== Bifunctional 3'-phosphoadenosine 5'-phosphosulfate synthase 1 (PAPSS1), Homo sapiens [O43252] (entries 1 to 291 of 875) ==

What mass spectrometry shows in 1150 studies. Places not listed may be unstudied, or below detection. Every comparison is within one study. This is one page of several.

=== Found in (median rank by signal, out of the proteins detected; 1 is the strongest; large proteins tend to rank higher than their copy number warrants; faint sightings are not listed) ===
• brain organoids (Homo sapiens with Oropouche virus) [no. 360 of 5200 (1 study)]
• hESC-derived organoids [no. 430 of 7200 (1 study)]
• lentoid bodies [no. 500 of 8700 (1 study)]
• articular chondrocytes [no. 450 of 7200 (1 study)]
• HD-MB03 cells [no. 390 of 4300 (2 studies, 320 to 450)]
• cartilage chondrocytes [no. 330 of 3100 (1 study)]
• RC-K8 cells [no. 560 of 7800 (1 study)]
• SK-N-SH cells (Homo sapiens with Severe acute respiratory syndrome coronavirus 2) [no. 430 of 4600 (1 study)]
• MCF7 and T47D cells [no. 590 of 7400 (1 study)]
• diffuse intrinsic pontine glioma cells [no. 380 of 2600 (1 study)]
• mammary epithelial and breast cancer cell lines [no. 510 of 4300 (1 study)]
• D283 Med cells [no. 780 of 9600 (1 study)]
• anterior lens capsule [no. 600 of 5500 (1 study)]
• WM239A cells [no. 690 of 7200 (1 study)]
• NCI-H929 cells [no. 780 of 8500 (1 study)]
• Merkel cell carcinoma xenograft tumor (Homo sapiens with Mus musculus) [no. 890 of 11000 (1 study)]
• A673 cells [no. 670 of 5900 (2 studies, 420 to 920)]
• JJN-3 cells [no. 800 of 8400 (1 study)]
• iPSC-derived neuronal cells [no. 770 of 7600 (1 study)]
• pancreatic duct-like organoids [no. 640 of 5200 (2 studies, 450 to 830)]
• lymphoma cell lines [no. 850 of 9100 (1 study)]
• differentiated neural progenitor cells [no. 690 of 5900 (1 study)]
• SNU-C5 cells (Homo sapiens with Escherichia coli) [no. 860 of 9100 (1 study)]
• NLF cells [no. 550 of 3600 (1 study)]
• nasal epithelium ALI culture (Homo sapiens with Severe acute respiratory syndrome coronavirus 2) [no. 600 of 4300 (1 study)]
• LS180 cells [no. 980 of 11000 (1 study)]
• embryoid bodies [no. 800 of 7200 (1 study)]
• OVCAR-8 cells [no. 740 of 6000 (3 studies, 440 to 890)]
• SNU-C5 cells [no. 850 of 8000 (1 study)]
• VL-17A cells [no. 750 of 6100 (1 study)]
• interventricular septum [no. 710 of 5400 (1 study)]
• JeKo-1 cells [no. 720 of 5500 (1 study)]
• Ramos cells [no. 720 of 5500 (4 studies, 630 to 1100)]
• nasal epithelium ALI culture [no. 640 of 4300 (1 study)]
• 1321N1 cells [no. 1000 of 11000 (1 study)]
• cervical squamous cell carcinoma cells [no. 780 of 6300 (1 study)]
• GP2d cells [no. 780 of 6200 (1 study)]
• iPSC-derived myoblasts [no. 750 of 5700 (1 study)]
• GSC456 glioblastoma stem cells [no. 830 of 7000 (1 study)]
• TEX cells [no. 830 of 6800 (1 study)]
• stem cell-derived cerebral organoids [no. 770 of 5600 (1 study)]
• neural stem cells [no. 940 of 8400 (2 studies, 830 to 1100)]
• A1847 cells [no. 680 of 4400 (1 study)]
• hepatic progenitor cells [no. 600 of 3400 (1 study)]
• KMS-34 cells [no. 710 of 4700 (1 study)]
• iPSC-derived cardiomyocyte differentiation culture [no. 690 of 4400 (1 study)]
• mesenchymal stem cells [no. 830 of 6300 (3 studies, 380 to 940)]
• HFFF2 cells [no. 860 of 6700 (1 study)]
• EOL-1 cells [no. 810 of 5900 (1 study)]
• PEER cells [no. 620 of 3400 (1 study)]
• KM12C cells [no. 880 of 6800 (1 study)]
• MOLT-4 cells [no. 800 of 5600 (2 studies, 720 to 880)]
• RD cells [no. 950 of 7700 (2 studies, 880 to 1000)]
• bone marrow stromal stem cells [no. 670 of 3700 (1 study)]
• iPS cells [no. 680 of 3800 (4 studies, 590 to 1400)]
• HFFF2 cells (Homo sapiens with Human betaherpesvirus 5) [no. 910 of 6800 (1 study)]
• low-grade serous ovarian cancer cells [no. 640 of 3400 (1 study)]
• osteoblasts [no. 940 of 7100 (1 study)]
• neuroblastoma cells [no. 580 of 2700 (2 studies, 460 to 700)]
• MD55A3 cells [no. 980 of 7700 (1 study)]
• 1BR3-hTERT cells [no. 970 of 7400 (1 study)]
• placenta barrier model [no. 960 of 7000 (1 study)]
• endothelial cells [no. 750 of 4300 (1 study)]
• WaGa cells (Homo sapiens with Merkel cell polyomavirus) [no. 750 of 4200 (1 study)]
• PL-21 cells [no. 890 of 5700 (1 study)]
• TIG-3 cells [no. 960 of 6700 (1 study)]
• osteosarcoma cells [no. 1000 of 7100 (1 study)]
• NT2-D1 cells [no. 820 of 4800 (1 study)]
• low-density neutrophils [no. 680 of 3200 (1 study)]
• olfactory neuroepithelial cells [no. 650 of 2900 (1 study)]
• MM.1S cells [no. 910 of 5600 (8 studies, middle half 850 to 1000)]
• Ewing sarcoma xenograft tumors (Homo sapiens with Mus musculus) [no. 910 of 5600 (1 study)]
• ARPE-19 cells [no. 990 of 6600 (2 studies, 910 to 1100)]
• hTERT RPE-1 cells [no. 1000 of 7100 (3 studies, 910 to 1400)]
• SK-MEL-28 cells [no. 1300 of 11000 (1 study)]
• MKL-1 cells (Homo sapiens with Merkel cell polyomavirus) [no. 760 of 3900 (1 study)]
• iPSC-derived astrocytes (Homo sapiens with JC polyomavirus) [no. 1100 of 7600 (1 study)]
• T-ALL cells [no. 850 of 4800 (2 studies, 840 to 860)]
• fibroblasts (Homo sapiens with Human betaherpesvirus 5) [no. 1000 of 6900 (1 study)]
• kidney tubular epithelial cells [no. 1200 of 9200 (1 study)]
• H460 cells [no. 1000 of 6500 (1 study)]
• MEL202 R625G-DEG cells [no. 1100 of 7900 (1 study)]
• brain endothelial cells [no. 1200 of 8500 (1 study)]
• fibroblasts (Homo sapiens with Murine respirovirus) [no. 1100 of 7300 (1 study)]
• LOUCY cells [no. 770 of 3600 (1 study)]
• NBL-S cells [no. 800 of 3900 (1 study)]
• HCT116 cells [no. 930 of 5300 (33 studies, middle half 720 to 1100)]
• OPM-2 cells [no. 1200 of 8100 (1 study)]
• choroid plexus organoids [no. 1000 of 6300 (1 study)]
• iPSC-derived endothelial cells [no. 1100 of 6700 (1 study)]
• THP-1 macrophages (Homo sapiens with Vaccinia virus) [no. 1100 of 7200 (1 study)]
• oral squamous cell carcinoma [no. 880 of 4600 (1 study)]
• LNCaP AI cells [no. 1100 of 6700 (1 study)]
• small airway [no. 670 of 2600 (1 study)]
• renal proximal tubular epithelial cells (Homo sapiens with BK polyomavirus) [no. 1100 of 7500 (1 study)]
• SCaBER cells [no. 960 of 5400 (1 study)]
• U1 cells (Homo sapiens with Human immunodeficiency virus 1) [no. 1100 of 6400 (1 study)]
• renal proximal tubular epithelial cells [no. 1100 of 7500 (1 study)]
• kidney endothelial cells [no. 1200 of 8500 (1 study)]
• iPSC-derived cardiac cells [no. 1100 of 6800 (1 study)]
• lung endothelial cells [no. 1200 of 8500 (1 study)]
• SaOS-2 cells [no. 980 of 5400 (2 studies, 850 to 1100)]
• LP-1 cells [no. 1200 of 8100 (1 study)]
• HCCLM3 cells [no. 1000 of 5800 (1 study)]
• Jurkat cells [no. 1000 of 5900 (18 studies, middle half 850 to 1200)]
• cultured breast cell line [no. 1100 of 6900 (1 study)]
• KM12SM cells [no. 1100 of 6700 (1 study)]
• giant cell tumor of bone cells [no. 1100 of 7000 (1 study)]
• fibroblasts (Homo sapiens with human cytomegalovirus) [no. 1100 of 6600 (1 study)]
• cartilage [no. 340 of 620 (1 study)]
• ML-2 cells [no. 1000 of 5800 (1 study)]
• CD4+ T cells [no. 1200 of 7700 (3 studies, 840 to 2800)]
• mesangial cells [no. 1100 of 6800 (1 study)]
• HFFF-TERT fibroblasts (Homo sapiens with Human betaherpesvirus 5) [no. 1200 of 7000 (2 studies, 660 to 1700)]
• CD34+ bone marrow cells [no. 890 of 4100 (1 study)]
• SH-SY5Y cells [no. 1200 of 7100 (15 studies, middle half 940 to 1300)]
• iPSC-derived midbrain progenitor cells [no. 1100 of 6700 (1 study)]
• iPSC-derived podocytes [no. 820 of 3400 (1 study)]
• peripheral blood leukocytes [no. 900 of 4100 (1 study)]
• HUVEC-CS cells [no. 1100 of 5900 (1 study)]
• BJ-5ta cells [no. 1100 of 6400 (1 study)]
• NCI-H1650 cells [no. 820 of 3300 (1 study)]
• bone marrow mesenchymal stem cells [no. 900 of 4000 (3 studies, 760 to 1200)]
• A2780 cells [no. 1200 of 7300 (3 studies, 1000 to 1700)]
• H9 embryonic stem cells [no. 960 of 4600 (1 study)]
• upper respiratory tract swabs (Homo sapiens with Severe acute respiratory syndrome coronavirus 2) [no. 500 of 1200 (1 study)]
• neural progenitor cells [no. 1100 of 5700 (5 studies, 660 to 1600)]
• urothelial cells (Homo sapiens with BK polyomavirus) [no. 1200 of 7500 (1 study)]
• H1299 cells [no. 1300 of 7500 (2 studies, 1200 to 1300)]
• RD cells (Homo sapiens with Enterovirus A71) [no. 740 of 2600 (1 study)]
• OCI-AML2 cells [no. 1100 of 5200 (2 studies, 870 to 1200)]
• HepG2 cells [no. 1100 of 6000 (20 studies, middle half 790 to 1200)]
• endothelial colony forming cells [no. 1300 of 8300 (1 study)]
• tumor [no. 1200 of 6200 (1 study)]
• microglia [no. 1200 of 7200 (1 study)]
• HLE-B3 cells [no. 1000 of 4600 (1 study)]
• RPE1 cells [no. 920 of 3800 (4 studies, 680 to 1100)]
• colon cancer cells [no. 1200 of 6100 (1 study)]
• AML blasts [no. 1100 of 5800 (2 studies, 660 to 1600)]
• MRC-5 cells (Homo sapiens with Simian adenovirus Y25 with Severe acute respiratory syndrome coronavirus 2) [no. 1200 of 5900 (1 study)]
• aortic endothelial cells [no. 1200 of 6100 (2 studies, 1100 to 1200)]
• N/TERT keratinocytes [no. 1000 of 4700 (1 study)]
• AC16 cells (Homo sapiens with Severe acute respiratory syndrome coronavirus 2) [no. 990 of 4400 (1 study)]
• urothelial cells [no. 1300 of 7500 (1 study)]
• HepAD38 cells [no. 1000 of 4400 (1 study)]
• pancreatic neuroendocrine neoplasm [no. 1300 of 7000 (1 study)]
• T2 cells [no. 1000 of 4700 (1 study)]
• LM2 cells [no. 1300 of 7400 (1 study)]
• HaCaT cells (Homo sapiens with Human alphaherpesvirus 1) [no. 1200 of 5800 (1 study)]
• ovarian tumor [no. 1300 of 7300 (3 studies, 950 to 1700)]
• HK-2 cells [no. 1000 of 4600 (2 studies, 940 to 1100)]
• SK-N-BE(2) cells (Homo sapiens with Human alphaherpesvirus 3) [no. 1100 of 5600 (1 study)]
• CD34+ hematopoietic stem/progenitor cells [no. 1300 of 7000 (1 study)]
• induced pluripotent stem cells [no. 1300 of 7000 (20 studies, middle half 1000 to 1700)]
• double-positive cells [no. 1200 of 5800 (1 study)]
• LS174T cells [no. 1100 of 4700 (2 studies, 960 to 1200)]
• H441 cells [no. 1400 of 7700 (2 studies, 1100 to 1600)]
• HFFF-TERT fibroblasts [no. 1300 of 6900 (2 studies, 950 to 1600)]
• endometrium [no. 970 of 4000 (1 study)]
• kidney organoids [no. 960 of 3800 (2 studies, 740 to 1200)]
• Ewing sarcoma cells [no. 1300 of 7300 (1 study)]
• AGS cells [no. 1100 of 5300 (3 studies, 1100 to 1500)]
• SK-MEL-2 cells [no. 1300 of 6600 (1 study)]
• telencephalic organoids [no. 1200 of 5900 (1 study)]
• DLD-1 cells [no. 1000 of 4200 (8 studies, middle half 960 to 1100)]
• HSB-2 cells [no. 900 of 3300 (1 study)]
• dermal lymphatic endothelial cells [no. 1100 of 4600 (1 study)]
• medulloblastoma [no. 1400 of 7700 (2 studies, 1100 to 1700)]
• hepatocyte-like cells [no. 900 of 3300 (1 study)]
• pleura [no. 1200 of 5500 (1 study)]
• mammary xenograft tumor (Homo sapiens with Mus musculus) [no. 1400 of 8100 (1 study)]
• neurons [no. 1200 of 5800 (1 study)]
• MRC-5 cells [no. 1100 of 4700 (2 studies, 1000 to 1200)]
• HFFF-TERT fibroblasts (Homo sapiens with human cytomegalovirus) [no. 1200 of 5800 (1 study)]
• trophectoderm-like cells [no. 1500 of 8600 (1 study)]
• Ishikawa cells [no. 1200 of 5400 (2 studies, 490 to 1900)]
• iPSC-derived neurons [no. 1300 of 6800 (6 studies, 880 to 2100)]
• PeTa cells [no. 980 of 3700 (1 study)]
• KBM-7 cells [no. 1400 of 7500 (1 study)]
• NALM-6 cells [no. 1500 of 8100 (1 study)]
• MDA-MB-468 cells [no. 1200 of 5600 (5 studies, 800 to 3700)]
• Tig120 fibroblasts [no. 960 of 3500 (1 study)]
• cardiac endothelial cells [no. 1500 of 8400 (1 study)]
• umbilical vein endothelial cells [no. 1200 of 5400 (5 studies, 1000 to 1800)]
• HFFF-TERT fibroblasts (Homo sapiens with Vaccinia virus) [no. 1400 of 6900 (2 studies, 980 to 1800)]
• ovarian clear cell carcinoma cells [no. 1300 of 6100 (1 study)]
• ME-1 cells [no. 1300 of 5800 (1 study)]
• ovarian carcinoma [no. 1100 of 4400 (1 study)]
• OECM-1 cells [no. 1400 of 6700 (1 study)]
• LNCaP cells [no. 1300 of 6000 (7 studies, 870 to 1800)]
• Burkitt lymphoma tumor [no. 1200 of 4900 (1 study)]
• MO3.13 cells [no. 740 of 2000 (3 studies, 340 to 1100)]
• liver endothelial cells [no. 1500 of 8400 (1 study)]
• bone marrow plasma cells [no. 1200 of 4900 (2 studies, 900 to 1400)]
• IMR-32 cells [no. 940 of 3200 (1 study)]
• embryonic stem cells [no. 1400 of 7200 (5 studies, 820 to 1700)]
• neural stem cell spheroids [no. 860 of 2600 (1 study)]
• QBI-293 cells [no. 1400 of 7000 (1 study)]
• Huh7 cells [no. 1400 of 7400 (9 studies, middle half 1300 to 2400)]
• fibroblasts [no. 1300 of 5700 (6 studies, 1000 to 2400)]
• CCRF-CEM cells [no. 1000 of 3600 (1 study)]
• breast [no. 1300 of 5900 (3 studies, 1200 to 3300)]
• KURAMOCHI cells [no. 1200 of 5100 (1 study)]
• NCI-H838 cells [no. 950 of 3100 (1 study)]
• LPS141 cells [no. 1400 of 6600 (1 study)]
• A375 cells [no. 1300 of 5800 (15 studies, middle half 1100 to 1500)]
• OCI-AML5 cells [no. 1300 of 5900 (1 study)]
• Flp-In 293 cells [no. 1500 of 7700 (1 study)]
• T24 cells [no. 1100 of 4400 (4 studies, 780 to 1500)]
• SKM-1 cells [no. 1300 of 6000 (1 study)]
• HT-1080 cells [no. 1200 of 5000 (5 studies, 1000 to 1500)]
• cerebral organoids [no. 1300 of 5700 (8 studies, middle half 1100 to 1700)]
• NCI-H292 cells [no. 1300 of 6000 (1 study)]
• coronary artery endothelial cells [no. 1100 of 3900 (2 studies, 880 to 1300)]
• blood outgrowth endothelial cells [no. 1600 of 8300 (1 study)]
• ERα-CALUX cells [no. 1200 of 4700 (1 study)]
• bronchial epithelial cells (Homo sapiens with Severe acute respiratory syndrome-related coronavirus) [no. 1300 of 5400 (1 study)]
• bronchial epithelial cells (Homo sapiens with Severe acute respiratory syndrome coronavirus 2) [no. 1300 of 5400 (1 study)]
• pericytes [no. 1400 of 6500 (1 study)]
• RKO cells [no. 1300 of 5200 (9 studies, middle half 1100 to 1400)]
• luminal progenitor cells [no. 1300 of 5800 (1 study)]
• VCaP cells [no. 1400 of 6300 (2 studies, 1200 to 1600)]
• U937 cells [no. 1300 of 5400 (6 studies, 700 to 1600)]
• HEK293 Flp-In cells [no. 1600 of 8400 (1 study)]
• cancer-associated fibroblasts [no. 1400 of 6700 (2 studies, 1300 to 1600)]
• U2OS cells [no. 1200 of 5000 (19 studies, middle half 1100 to 1500)]
• LS1034 cells [no. 1600 of 7900 (1 study)]
• A-498 cells [no. 1300 of 5300 (2 studies, 1000 to 1600)]
• HUVEC [no. 1400 of 6300 (6 studies, 1000 to 1500)]
• SK-MEL-239 cells [no. 1200 of 4700 (1 study)]
• HPNE cells [no. 1300 of 4900 (1 study)]
• MCF-7 cells [no. 1200 of 4600 (32 studies, middle half 950 to 1500)]
• Hs 578T cells [no. 1400 of 5600 (2 studies, 850 to 1900)]
• Expi293F cells [no. 1100 of 3400 (1 study)]
• low-grade serous ovarian carcinoma cell lines [no. 1300 of 5500 (1 study)]
• MOLM-13 cells [no. 1300 of 4800 (4 studies, 1100 to 1700)]
• pancreatic cancer cells [no. 1400 of 6300 (3 studies, 1400 to 2200)]
• Huh7 cells (Homo sapiens with SARS coronavirus) [no. 1500 of 6500 (1 study)]
• pluripotent stem cell-derived neurons [no. 1200 of 4100 (1 study)]
• mobilized peripheral blood CD34+ cells [no. 1700 of 8300 (1 study)]
• dental pulp stem cells [no. 1200 of 4400 (1 study)]
• patient-derived tumoroids [no. 1500 of 6600 (1 study)]
• neuroepithelial stem cells [no. 1000 of 3200 (1 study)]
• glioma stem cells [no. 1700 of 8500 (2 studies, 990 to 2400)]
• trophoblast stem cells [no. 1300 of 5200 (2 studies, 1100 to 1600)]
• MCF7-TR cells [no. 1000 of 3100 (1 study)]
• PLB-985 cells [no. 1400 of 5900 (1 study)]
• SW1463 cells [no. 1700 of 8600 (1 study)]
• colon organoids [no. 1100 of 3300 (3 studies, 740 to 1500)]
• HT-29 cells [no. 1700 of 8300 (4 studies, 1500 to 2300)]
• organotypic epidermis [no. 1500 of 6700 (1 study)]
• honeycomb cyst airway [no. 1100 of 3500 (1 study)]
• A549 cells (Homo sapiens with Simian adenovirus Y25 with Severe acute respiratory syndrome coronavirus 2) [no. 1500 of 6400 (1 study)]
• medulloblastoma tumor [no. 1700 of 8300 (1 study)]
• SK-N-BE(2) cells [no. 1500 of 6600 (2 studies, 1400 to 1600)]
• EA.hy926 cells [no. 1700 of 7900 (2 studies, 1500 to 1800)]
• NCI-H660 cells [no. 1800 of 9500 (1 study)]
• BT-549 cells [no. 1600 of 7000 (3 studies, 1200 to 2500)]
• BT-474 cells [no. 1400 of 5800 (4 studies, 960 to 3400)]
• MEG-01 cells [no. 1600 of 7300 (2 studies, 1400 to 1800)]
• MOLT-16 cells [no. 1100 of 3400 (1 study)]
• iPSC-derived macrophages [no. 1300 of 4500 (4 studies, 740 to 1700)]
• SW480 cells [no. 1500 of 6700 (8 studies, middle half 1500 to 1900)]
• SW1990 cells [no. 1600 of 7000 (1 study)]
• DKFZ-BT40 cells [no. 1400 of 5600 (1 study)]
• CD8+ CAR-T cells [no. 1500 of 6400 (1 study)]
• KGN cells [no. 1200 of 4100 (3 studies, 990 to 1400)]
• meibomian gland carcinoma cells [no. 1200 of 3800 (1 study)]
• HFF-1 cells [no. 1300 of 4700 (4 studies, 1100 to 1600)]
• esophagus [no. 1500 of 5900 (2 studies, 1400 to 1500)]
• HEL92.1.7 cells [no. 1500 of 5800 (1 study)]
• iPSC-derived neural cells [no. 1700 of 8300 (1 study)]
• bone marrow mesenchymal progenitor cells [no. 1100 of 3500 (1 study)]
• cancer cell lines [no. 1600 of 6900 (2 studies, 1200 to 2100)]
• NCH82 cells [no. 990 of 2600 (1 study)]
• SK-MEL-147 cells [no. 1700 of 8000 (1 study)]
• HBEC3-KT cells [no. 1300 of 4600 (1 study)]
• Huh7 cells (Homo sapiens with Severe acute respiratory syndrome coronavirus 2) [no. 1500 of 5900 (2 studies, 640 to 2300)]
• AsPC-1 cells [no. 1400 of 5300 (2 studies, 1300 to 1600)]
• Caco-2 cells (Homo sapiens with Severe acute respiratory syndrome coronavirus 2) [no. 1400 of 5100 (4 studies, 600 to 1500)]
• KARPAS-45 cells [no. 1100 of 3400 (1 study)]
• cortical organoids [no. 1400 of 4900 (4 studies, 950 to 1700)]
• Huh7 cells (Homo sapiens with MERS coronavirus) [no. 1600 of 6900 (1 study)]
• HAP1 cells [no. 1700 of 7000 (12 studies, middle half 1500 to 1900)]
• midbrain organoids [no. 1300 of 4400 (2 studies, 1200 to 1400)]
• pericytes (Homo sapiens with Severe acute respiratory syndrome coronavirus 2) [no. 1600 of 6500 (1 study)]
• leukemic stem/progenitor cells [no. 1800 of 7800 (1 study)]
• iPSC-derived astrocytes [no. 1600 of 6900 (3 studies, 1300 to 3300)]
• PC-3 cells [no. 1600 of 6400 (9 studies, middle half 1400 to 1700)]
• NCI-H1568 cells [no. 1700 of 7200 (1 study)]
• OV81.2 cells [no. 1700 of 7200 (1 study)]